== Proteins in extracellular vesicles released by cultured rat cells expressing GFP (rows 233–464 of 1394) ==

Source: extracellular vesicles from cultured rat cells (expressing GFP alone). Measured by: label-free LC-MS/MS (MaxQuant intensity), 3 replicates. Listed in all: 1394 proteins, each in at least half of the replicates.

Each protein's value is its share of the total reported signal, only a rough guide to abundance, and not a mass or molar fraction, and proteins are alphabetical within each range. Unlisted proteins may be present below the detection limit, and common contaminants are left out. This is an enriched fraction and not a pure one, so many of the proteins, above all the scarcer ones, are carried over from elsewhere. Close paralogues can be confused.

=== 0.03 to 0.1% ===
A1m, Alpha-1-macroglobulin | known location: secreted
Aars1, Alanine--tRNA ligase, cytoplasmic | known location: cytoplasm and nucleus
Actn4, Alpha-actinin-4 | known location: nucleus and cytoplasm
Actr2, Actin-related protein 2 | known location: cytoplasm and cytoskeleton
Adam10, Disintegrin and metalloproteinase domain-containing protein 10 | known location: cell membrane and Golgi
Adgrg1, Adhesion G-protein coupled receptor G1 | known location: cell membrane and secreted
Adgrl1, Adhesion G protein-coupled receptor L1 | known location: cell membrane and cell projection
Adgrl2, Adhesion G protein-coupled receptor L2 | known location: postsynaptic cell membrane
Adgrl3, Adhesion G protein-coupled receptor L3 | known location: cell membrane and postsynaptic cell membrane
Akr1a1, Aldo-keto reductase family 1 member A1 | known location: cytoplasm and cytosol
Akr1b1, Aldo-keto reductase family 1 member B1 | known location: cytoplasm
Alcam, CD166 antigen | known location: cell membrane and cell projection
Aldh1a1, Aldehyde dehydrogenase 1A1 | known location: cytoplasm and cytosol
Ap2m1, AP-2 complex subunit mu | known location: cell membrane and membrane
Aprt, Adenine phosphoribosyltransferase | known location: cytoplasm
Arf1/Arf3, ADP-ribosylation factor 1 | known location: Golgi and synapse
Arhgdia, Rho GDP-dissociation inhibitor 1 | known location: cytoplasm
Arpc1a, Actin-related protein 2/3 complex subunit 1A | known location: cytoplasm and cytoskeleton
Asns, Asparagine synthetase [glutamine-hydrolyzing]
Ass1, Argininosuccinate synthase | known location: cytoplasm and cytosol
Atp1a1, Sodium/potassium-transporting ATPase subunit alpha-1 | known location: cell membrane and basolateral cell membrane
Atp6ap2, Renin receptor | known location: endoplasmic reticulum and lysosome
Atp6v0a1, V-type proton ATPase 116 kDa subunit a 1 | known location: cytoplasmic vesicle and clathrin-coated vesicle membrane
Atp6v1e1, V-type proton ATPase subunit E 1 | known location: apical cell membrane and cytoplasmic vesicle
Bhmt, Betaine--homocysteine S-methyltransferase 1 | known location: cytoplasm and cytosol
Brox, BRO1 domain-containing protein BROX | known location: nucleus
Cacna2d1, Voltage-dependent calcium channel subunit alpha-2/delta-1 | known location: membrane and cell membrane
Cand1, Cullin-associated NEDD8-dissociated protein 1 | known location: cytoplasm and nucleus
Canx, Calnexin | known location: endoplasmic reticulum and mitochondrion
Capza2, F-actin-capping protein subunit alpha-2
Capzb, F-actin-capping protein subunit beta | known location: cytoplasm and cytoskeleton
Cbr1, Carbonyl reductase [NADPH] 1 | known location: cytoplasm
Cd200, OX-2 membrane glycoprotein | known location: cell membrane
Clic1, Chloride intracellular channel protein 1 | known location: nucleus and cytoplasm
Clta, Clathrin light chain A | known location: cytoplasmic vesicle membrane and membrane
Cntn1, Contactin-1 | known location: cell membrane
Copb2, Coatomer subunit beta' | known location: cytoplasm and cytosol
Cpe, Carboxypeptidase E | known location: cytoplasmic vesicle and secretory vesicle
Cs, Citrate synthase, mitochondrial | known location: mitochondrion
Ctnnb1, Catenin beta-1 | known location: cytoplasm and nucleus
Ctsd, Cathepsin D | known location: lysosome and melanosome
Dctn1, Dynactin subunit 1 | known location: cytoplasm and cytoskeleton
Dcx, Neuronal migration protein doublecortin | known location: cytoplasm and cell projection
Ddah2, Putative hydrolase DDAH2 | known location: cytoplasm and mitochondrion
Dnaja1, DnaJ homolog subfamily A member 1 | known location: membrane and cytoplasm
Dnaja2, DnaJ homolog subfamily A member 2 | known location: membrane
Dnm1l, Dynamin-1-like protein | known location: cytoplasm and cytosol
Dstn, Destrin
Dync1li1, Cytoplasmic dynein 1 light intermediate chain 1 | known location: cytoplasm and chromosome
DYNLL2, Dynein light chain 2, cytoplasmic | known location: cytoplasm and cytoskeleton
Eef1d, Elongation factor 1-delta | known location: nucleus
Eif2s1, Eukaryotic translation initiation factor 2 subunit 1 | known location: cytoplasm and stress granule
Eif2s3, Eukaryotic translation initiation factor 2 subunit 3, X-linked | known location: cytoplasm and cytosol
Eif3b, Eukaryotic translation initiation factor 3 subunit B | known location: cytoplasm and stress granule
Eif3c, Eukaryotic translation initiation factor 3 subunit C | known location: cytoplasm
Eif3e, Eukaryotic translation initiation factor 3 subunit E | known location: cytoplasm and nucleus
Eif3i, Eukaryotic translation initiation factor 3 subunit I | known location: cytoplasm
Entpd6, Ectonucleoside triphosphate diphosphohydrolase 6 | known location: Golgi and secreted
Farsa, Phenylalanine--tRNA ligase alpha subunit | known location: cytoplasm
Fkbp1a, Peptidyl-prolyl cis-trans isomerase FKBP1A | known location: cytoplasm and cytosol
G6pdx, Glucose-6-phosphate 1-dehydrogenase | known location: cytoplasm and cytosol
Glud1, Glutamate dehydrogenase 1, mitochondrial | known location: mitochondrion and endoplasmic reticulum
Gnaq, Guanine nucleotide-binding protein G(q) subunit alpha | known location: cell membrane and Golgi
Got1, Aspartate aminotransferase, cytoplasmic | known location: cytoplasm
Gpm6b, Neuronal membrane glycoprotein M6-b | known location: membrane and cell membrane
Grb2, Growth factor receptor-bound protein 2 | known location: nucleus and cytoplasm
Gstp1, Glutathione S-transferase P | known location: cytoplasm and mitochondrion
Hint1, Adenosine 5'-monophosphoramidase HINT1 | known location: cytoplasm and nucleus
Hnrnpa1, Heterogeneous nuclear ribonucleoprotein A1 | known location: nucleus and cytoplasm
Hnrnpc, Heterogeneous nuclear ribonucleoprotein C | known location: nucleus
Hnrnph1, Heterogeneous nuclear ribonucleoprotein H | known location: nucleus and nucleoplasm
Hnrnpu, Heterogeneous nuclear ribonucleoprotein U | known location: nucleus and chromosome
Hsd17b4, Peroxisomal multifunctional enzyme type 2 | known location: peroxisome
Hyou1, Hypoxia up-regulated protein 1 | known location: endoplasmic reticulum
Igf2bp1, Insulin-like growth factor 2 mRNA-binding protein 1 | known location: nucleus and cytoplasm
Ina, Alpha-internexin
Kif5b, Kinesin-1 heavy chain | known location: cytoplasm and cytoskeleton
Klc1, Kinesin light chain 1 | known location: cell projection and growth cone
Kras, GTPase KRas | known location: cell membrane and endomembrane system
Lypla1, Acyl-protein thioesterase 1 | known location: cytoplasm and cell membrane
Mapre1, Microtubule-associated protein RP/EB family member 1 | known location: cytoplasm and cytoskeleton
Matr3, Matrin-3 | known location: nucleus
Mif, Macrophage migration inhibitory factor | known location: secreted and cytoplasm
Mink1, Misshapen-like kinase 1 | known location: cytoplasm and postsynaptic density
Msn, Moesin | known location: cell membrane and cytoplasm
Mvp, Major vault protein | known location: cytoplasm and nucleus
Nherf1, Na(+)/H(+) exchange regulatory cofactor NHE-RF1 | known location: cytoplasm and apical cell membrane
Otub1, Ubiquitin thioesterase OTUB1 | known location: cytoplasm
Pabpc1, Polyadenylate-binding protein 1 | known location: cytoplasm and stress granule
Palm, Paralemmin-1 | known location: cell membrane and cell projection
Park7, Parkinson disease protein 7 homolog | known location: cell membrane and cytoplasm
Pcna, Proliferating cell nuclear antigen | known location: nucleus
Pdcd6, Programmed cell death protein 6 | known location: endoplasmic reticulum and cytoplasmic vesicle
Pdia4, Protein disulfide-isomerase A4 | known location: endoplasmic reticulum and melanosome
Pfkl, ATP-dependent 6-phosphofructokinase, liver type | known location: cytoplasm
Pfn2, Profilin-2 | known location: cytoplasm and cytoskeleton
Pgam1, Phosphoglycerate mutase 1
Pgm1, Phosphoglucomutase-1 | known location: cytoplasm
Ppp1r7, Protein phosphatase 1 regulatory subunit 7 | known location: nucleus
Ppp2r2a, Serine/threonine-protein phosphatase 2A 55 kDa regulatory subunit B alpha isoform
Prdx4, Peroxiredoxin-4 | known location: cytoplasm and endoplasmic reticulum
Prdx6, Peroxiredoxin-6 | known location: cytoplasm and lysosome
Prep, Prolyl endopeptidase | known location: cytoplasm
Prkacb, cAMP-dependent protein kinase catalytic subunit beta | known location: cytoplasm and cell membrane
Prpf19, Pre-mRNA-processing factor 19 | known location: nucleus and nucleoplasm
Prps1, Ribose-phosphate pyrophosphokinase 1
Psmb7, Proteasome subunit beta type-7 | known location: cytoplasm and nucleus
Ptn, Pleiotrophin | known location: secreted
Qdpr, Dihydropteridine reductase
Rab10, Ras-related protein Rab-10 | known location: cytoplasmic vesicle membrane and Golgi
Rab2a, Ras-related protein Rab-2A | known location: endoplasmic reticulum and melanosome
Rab3d, GTP-binding protein Rab-3D | known location: cell membrane
Rab8a, Ras-related protein Rab-8A | known location: cell membrane and Golgi
Rala, Ras-related protein Ral-A | known location: cell membrane and cleavage furrow
Rars1, Arginine--tRNA ligase, cytoplasmic | known location: cytoplasm and cytosol
Rhoa, Transforming protein RhoA | known location: cell membrane and cytoplasm
Rpl11, Large ribosomal subunit protein uL5 | known location: nucleus and nucleolus
Rpl12, Large ribosomal subunit protein uL11 | known location: cytoplasm
Rpl13, Large ribosomal subunit protein eL13 | known location: cytoplasm
Rpl14, Large ribosomal subunit protein eL14 | known location: cytoplasm
Rpl15, Large ribosomal subunit protein eL15 | known location: cytoplasm
Rpl22, Large ribosomal subunit protein eL22 | known location: cytoplasm
Rpl3, Large ribosomal subunit protein uL3 | known location: nucleus and nucleolus
Rpl30, Large ribosomal subunit protein eL30 | known location: cytoplasm
Rpl4, Large ribosomal subunit protein uL4 | known location: cytoplasm
Rpl6, Large ribosomal subunit protein eL6 | known location: cytoplasm and cytosol
Rpl7, Large ribosomal subunit protein uL30 | known location: cytoplasm
Rps13, Small ribosomal subunit protein uS15 | known location: cytoplasm and nucleus
Rps20, Small ribosomal subunit protein uS10 | known location: cytoplasm
Rps23, Small ribosomal subunit protein uS12 | known location: cytoplasm and cytosol
Rps7, Small ribosomal subunit protein eS7 | known location: cytoplasm and cytoskeleton
Rtcb, RNA-splicing ligase RtcB homolog | known location: nucleus and cytoplasm
Rtn3, Reticulon-3 | known location: endoplasmic reticulum and Golgi
Rtn4, Reticulon-4 | known location: endoplasmic reticulum and cell membrane
Sars1, Serine--tRNA ligase, cytoplasmic | known location: cytoplasm and nucleus
Septin11, Septin-11 | known location: cytoplasm and cytoskeleton
Septin2, Septin-2 | known location: cytoplasm and cytoskeleton
Septin7, Septin-7 | known location: cytoplasm and chromosome
Sfrp1, Secreted frizzled-related protein 1 | known location: secreted
Slc25a4, ADP/ATP translocase 1 | known location: mitochondrion and membrane
Slit1, Slit homolog 1 protein | known location: secreted
Snd1, Staphylococcal nuclease domain-containing protein 1 | known location: cytoplasm and nucleus
Spon1, Spondin-1 | known location: secreted and extracellular space
Src, Proto-oncogene tyrosine-protein kinase Src | known location: cell membrane and mitochondrion
St13, Hsc70-interacting protein | known location: cytoplasm
Stx1b, Syntaxin-1B | known location: membrane
Tfrc, Transferrin receptor protein 1 | known location: cell membrane and melanosome
Trim28, Transcription intermediary factor 1-beta | known location: nucleus
Ttyh1, Protein tweety homolog 1 | known location: cell membrane
Tuba4a, Tubulin alpha-4A chain | known location: cytoplasm and cytoskeleton
Txn, Thioredoxin | known location: nucleus and cytoplasm
Ugdh, UDP-glucose 6-dehydrogenase
Uxs1, UDP-glucuronic acid decarboxylase 1 | known location: Golgi
Vars1, Valine--tRNA ligase
Vat1, Synaptic vesicle membrane protein VAT-1 homolog | known location: cytoplasm and mitochondrion
Vim, Vimentin | known location: cytoplasm and cytoskeleton
Vps28, Vacuolar protein sorting-associated protein 28 homolog | known location: cytoplasm and endosome
Vps4a, Vacuolar protein sorting-associated protein 4A | known location: late endosome membrane and midbody
Wars1, Tryptophan--tRNA ligase, cytoplasmic | known location: cytoplasm
Yars1, Tyrosine--tRNA ligase, cytoplasmic | known location: cytoplasm and nucleus

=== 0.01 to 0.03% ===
Aco2, Aconitate hydratase, mitochondrial | known location: mitochondrion
Adh5, Alcohol dehydrogenase class-3 | known location: cytoplasm
Aldh7a1, Alpha-aminoadipic semialdehyde dehydrogenase | known location: cytoplasm and cytosol
Atp2b1, Plasma membrane calcium-transporting ATPase 1 | known location: cell membrane and basolateral cell membrane
Cdk1, Cyclin-dependent kinase 1 | known location: nucleus and cytoplasm
Cnp, 2',3'-cyclic-nucleotide 3'-phosphodiesterase | known location: membrane and melanosome
Cnrip1, CB1 cannabinoid receptor-interacting protein 1
Cops4, COP9 signalosome complex subunit 4 | known location: cytoplasm and nucleus
Cpd, Carboxypeptidase D | known location: cell membrane and nucleus
Ddx21, Nucleolar RNA helicase 2 | known location: nucleus and nucleolus
Dna2, DNA replication ATP-dependent helicase/nuclease DNA2 | known location: nucleus and mitochondrion
Dpysl4, Dihydropyrimidinase-related protein 4 | known location: cytoplasm
Dync1i2, Cytoplasmic dynein 1 intermediate chain 2 | known location: cytoplasm and cytoskeleton
Dynlt1, Dynein light chain Tctex-type 1 | known location: Golgi and cytoplasm
Eif3d, Eukaryotic translation initiation factor 3 subunit D | known location: cytoplasm
Eif5a, Eukaryotic translation initiation factor 5A-1 | known location: cytoplasm and nucleus
Eif6, Eukaryotic translation initiation factor 6 | known location: cytoplasm and nucleus
Erp29, Endoplasmic reticulum resident protein 29 | known location: endoplasmic reticulum and melanosome
Flot1, Flotillin-1 | known location: cell membrane and endosome
Flot2, Flotillin-2 | known location: membrane and endosome
Gnai3, Guanine nucleotide-binding protein G(i) subunit alpha-3 | known location: cytoplasm and cell membrane
Gnas, Guanine nucleotide-binding protein G(s) subunit alpha isoforms short | known location: cell membrane
Hnrnpd, Heterogeneous nuclear ribonucleoprotein D0 | known location: nucleus and cytoplasm
Hspa13, Heat shock 70 kDa protein 13 | known location: microsome and endoplasmic reticulum
Hsph1, Heat shock protein 105 kDa | known location: cytoplasm
Impa1, Inositol monophosphatase 1 | known location: cytoplasm
Kidins220, Kinase D-interacting substrate of 220 kDa | known location: membrane and late endosome
Lamp1, Lysosome-associated membrane glycoprotein 1 | known location: lysosome and endosome membrane
Macroh2a1, Core histone macro-H2A.1 | known location: nucleus and chromosome
Mapt, Microtubule-associated protein tau | known location: cytoplasm and cytosol
Mpp2, MAGUK p55 subfamily member 2 | known location: cell projection and dendrite
Napa, Alpha-soluble NSF attachment protein | known location: cell membrane
Ndrg1, Protein NDRG1 | known location: cytoplasm and cytosol
Nedd4, E3 ubiquitin-protein ligase NEDD4 | known location: cytoplasm and nucleus
Nptn, Neuroplastin | known location: cell membrane and postsynaptic density
Nrxn2, Neurexin-2 | known location: presynaptic cell membrane
Nsf, Vesicle-fusing ATPase | known location: cytoplasm
Ntrk2, BDNF/NT-3 growth factors receptor | known location: cell membrane and endosome membrane
Nucb1, Nucleobindin-1 | known location: Golgi and cytoplasm
Nutf2, Nuclear transport factor 2 | known location: cytoplasm and cytosol
Otc, Ornithine transcarbamylase, mitochondrial | known location: mitochondrion
Pafah1b3, Platelet-activating factor acetylhydrolase IB subunit alpha1 | known location: cytoplasm
Pld3, 5'-3' exonuclease PLD3 | known location: endoplasmic reticulum and lysosome
Plec, Plectin | known location: cytoplasm and cytoskeleton
Plppr3, Phospholipid phosphatase-related protein type 3 | known location: membrane
Ppp2r1b, Serine/threonine-protein phosphatase 2A 65 kDa regulatory subunit A beta isoform
Prkar1a, cAMP-dependent protein kinase type I-alpha regulatory subunit | known location: cell membrane
Prkar2b, cAMP-dependent protein kinase type II-beta regulatory subunit | known location: cytoplasm and cell membrane
Psmd1, 26S proteasome non-ATPase regulatory subunit 1
Ptges3, Prostaglandin E synthase 3 | known location: cytoplasm
Ptprf, Receptor-type tyrosine-protein phosphatase F | known location: membrane
Rab3a, Ras-related protein Rab-3A | known location: cytoplasm and cytosol
Rbbp7, Histone-binding protein RBBP7 | known location: nucleus
Rpl10, Large ribosomal subunit protein uL16 | known location: cytoplasm
Rpl10a, Large ribosomal subunit protein uL1 | known location: cytoplasm
Rpl19, Large ribosomal subunit protein eL19 | known location: cytoplasm
Rpl27, Large ribosomal subunit protein eL27 | known location: cytoplasm and cytosol
Rpl35a, Large ribosomal subunit protein eL33 | known location: cytoplasm
Rplp2, Large ribosomal subunit protein P2
Rps14, Small ribosomal subunit protein uS11 | known location: cytoplasm and nucleus
Rps17, Small ribosomal subunit protein eS17 | known location: cytoplasm and nucleus
Rps19, Small ribosomal subunit protein eS19 | known location: cytoplasm and nucleus
Rps27, Small ribosomal subunit protein eS27 | known location: cytoplasm and nucleus
Rps6, Small ribosomal subunit protein eS6 | known location: cytoplasm and nucleus
Stmn2, Stathmin-2 | known location: cytoplasm and perinuclear region
Stx7, Syntaxin-7 | known location: early endosome membrane
Syt11, Synaptotagmin-11 | known location: cytoplasmic vesicle membrane and perikaryon
Syt5, Synaptotagmin-5 | known location: cytoplasmic vesicle and secretory vesicle
Taldo1, Transaldolase | known location: nucleus and cytoplasm
Tst, Thiosulfate sulfurtransferase | known location: mitochondrion
Vamp2, Vesicle-associated membrane protein 2 | known location: cytoplasmic vesicle and secretory vesicle
Xpo1, Exportin-1 | known location: cytoplasm and nucleus